**uba-5 – Ubiquitin-like modifier-activating enzyme 5, Caenorhabditis elegans [P91430]**

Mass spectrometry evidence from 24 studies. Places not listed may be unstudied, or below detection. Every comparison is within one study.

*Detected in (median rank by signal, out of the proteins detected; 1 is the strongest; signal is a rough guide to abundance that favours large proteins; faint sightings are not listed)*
  whole worm  #220 of 1400 (1 study)
  whole animal  #1300 of 5000 (3 studies, 1200 to 1400)
  whole body  #1400 of 5100 (7 studies, 720 to 2300)
  L4 larva  #1600 of 6000 (1 study)
  whole organism  #1300 of 4100 (6 studies, 1200 to 1800)
  larva  #1300 of 3300 (1 study)
  intestine  #1200 of 2100 (1 study)
  dauer larva  #1500 of 3100 (1 study)
  adult worm  #1300 of 2100 (1 study)
  gonad  #1500 of 2700 (1 study)
  gravid adult  #1800 of 3400 (1 study)
  young adult  #2400 of 5200 (2 studies, 2300 to 2500)

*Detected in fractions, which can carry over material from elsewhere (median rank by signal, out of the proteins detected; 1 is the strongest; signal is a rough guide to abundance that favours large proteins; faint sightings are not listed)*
  whole-animal lysate, insoluble fraction  #530 of 2700 (1 study)
  whole-animal lysate, soluble fraction  #1000 of 4000 (1 study)
  L4 larva, mitochondria  #1600 of 5900 (1 study)

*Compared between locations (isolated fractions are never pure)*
  gonad vs intestine, tissue pooled from five worms — Caenorhabditis elegans — 2.8-fold lower (n=4)